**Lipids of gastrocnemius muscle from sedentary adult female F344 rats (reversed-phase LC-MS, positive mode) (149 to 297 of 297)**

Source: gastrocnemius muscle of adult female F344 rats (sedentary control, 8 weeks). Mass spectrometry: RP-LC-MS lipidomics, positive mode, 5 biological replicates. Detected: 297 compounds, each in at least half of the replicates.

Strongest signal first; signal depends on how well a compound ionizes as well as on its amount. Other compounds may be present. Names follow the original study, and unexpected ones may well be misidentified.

| rank | name |
| --- | --- |
| 149 | HexCer 18:1;O2/24:0(OH) |
| 150 | NAE 15:0 |
| 151 | Coenzyme Q10 |
| 152 | CAR 4:0;OH |
| 153 | PC 34:4 |
| 154 | PI 18:0_22:5 |
| 155 | PC 39:4 |
| 156 | TG 58:4 |
| 157 | PC 35:3 |
| 158 | PS 36:2 |
| 159 | TG 55:3 |
| 160 | SM 42:3;O2 |
| 161 | PE O-18:1/22:4 |
| 162 | TG 53:1 |
| 163 | Cer 18:1;O2/24:1 |
| 164 | PI 18:0_20:3 |
| 165 | PC 38:2 |
| 166 | PC 38:7 |
| 167 | LPC 18:2 |
| 168 | PE 18:0_22:4 |
| 169 | PC 33:0 |
| 170 | PE 34:1 |
| 171 | PE O-18:1/18:2 |
| 172 | PE O-36:3 |
| 173 | TG 18:1_18:1_19:0 |
| 174 | DG 16:0_16:0 |
| 175 | PC 37:2 |
| 176 | TG 56:1 |
| 177 | PS 40:4 |
| 178 | PE O-38:5 |
| 179 | CAR 16:0 |
| 180 | PC 42:7 |
| 181 | LPC 18:1 |
| 182 | TG 52:0 |
| 183 | TG 58:10 |
| 184 | TG 51:4 |
| 185 | TG 16:0_16:0_17:0 or TG 15:0_16:0_18:0 or TG 14:0_16:0_19:0 |
| 186 | PC O-38:4 |
| 187 | CAR 18:1 |
| 188 | PE 20:4_22:4 |
| 189 | TG 17:1_18:2_18:2 |
| 190 | Cer 18:1;O2/23:0 |
| 191 | TG 58:3 |
| 192 | CAR 3:0 |
| 193 | PC 36:6 |
| 194 | LPC 20:4 |
| 195 | PC 42:6 |
| 196 | HexCer 18:1;O2/24:0 |
| 197 | TG 55:4 |
| 198 | TG 58:2 |
| 199 | PC 41:3 |
| 200 | SM 37:1;O2 |
| 201 | SM 36:0;O2 |
| 202 | TG 52:6 |
| 203 | PE O-18:1/16:0 |
| 204 | PC 37:3 |
| 205 | PS 18:0_22:6 |
| 206 | TG 50:5 |
| 207 | SM 34:2;O2 |
| 208 | PE 36:1 |
| 209 | TG 49:3 |
| 210 | TG 55:5 |
| 211 | PC 42:8 |
| 212 | CAR 4:0 |
| 213 | TG 12:0_18:2_18:2 |
| 214 | DG 16:0_18:2 |
| 215 | SM 38:2;O2 |
| 216 | PC O-36:3 |
| 217 | TG 10:0_16:0_18:1 |
| 218 | PE 36:5 |
| 219 | DG 18:2_18:2 |
| 220 | TG 18:0_18:0_20:4 |
| 221 | CoQ10H2 |
| 222 | SM 34:0;O2 |
| 223 | TG 10:0_18:1_18:2 or TG 12:0_16:1_18:2 |
| 224 | PC 38:1 |
| 225 | PC 42:9 |
| 226 | CAR 18:2 |
| 227 | TG 55:6 |
| 228 | HexCer 18:1;O2/24:1(OH) |
| 229 | TG 51:0 |
| 230 | DG 18:1_18:2 |
| 231 | PS 38:3 |
| 232 | TG 44:2 |
| 233 | TG 18:0_18:0_22:6 |
| 234 | HexCer 18:1;O2/25:0(OH) |
| 235 | DG 18:1_18:1 |
| 236 | TG 60:4 |
| 237 | TG 60:3 |
| 238 | PE O-17:1/20:4 |
| 239 | PC O-34:0 |
| 240 | PC 40:8 |
| 241 | CAR 18:0 |
| 242 | Cer 18:1;O2/16:0 |
| 243 | Cer 18:1;O2/24:2 or Cer 18:2;O2/24:1 |
| 244 | PC O-30:0 |
| 245 | HexCer 18:1;O2/23:0(OH) |
| 246 | PC O-36:2 |
| 247 | PC 31:1 |
| 248 | TG 40:1 |
| 249 | TG 54:8 |
| 250 | PC 36:0 |
| 251 | TG 18:0_20:4_22:6 |
| 252 | PC 41:6 |
| 253 | PC 40:1 |
| 254 | SM 40:2;O2 |
| 255 | LPC 17:0 |
| 256 | Cer 18:1;O2/25:0 |
| 257 | PC 44:12 |
| 258 | LPE 18:0 |
| 259 | CAR 14:0 |
| 260 | DG 18:1_20:4 |
| 261 | DG 18:1_22:6 |
| 262 | LPC 22:6 |
| 263 | SM 41:2;O2 |
| 264 | DG 18:0_18:1 |
| 265 | TG 52:3 |
| 266 | SM 34:1;O3 |
| 267 | PC O-37:5 |
| 268 | PC 42:1 |
| 269 | SM 33:1;O2 |
| 270 | PC 44:10 |
| 271 | DG 16:0_20:4 |
| 272 | PI 18:1_20:4 |
| 273 | TG 42:1 |
| 274 | TG 52:7 |
| 275 | DG 18:0_22:6 |
| 276 | PE O-16:1/16:0 |
| 277 | LPC 19:0 |
| 278 | TG 58:1 |
| 279 | PE 18:0_20:3 |
| 280 | SM 39:1;O2 |
| 281 | CAR 20:4 |
| 282 | PC 37:1 |
| 283 | TG 57:3 |
| 284 | SM 43:1;O2 |
| 285 | TG 53:6 |
| 286 | PE 42:10 |
| 287 | DG 18:0_22:4 |
| 288 | PC 41:7 |
| 289 | PC O-36:1 |
| 290 | PE O-34:1 |
| 291 | TG 18:2_18:2_18:2 |
| 292 | LPE O-18:2 |
| 293 | LPC 20:0 |
| 294 | PE O-18:1/20:1 |
| 295 | PE O-18:2/20:1 |
| 296 | LPC 20:1 |
| 297 | TG 18:1_18:1_20:1 |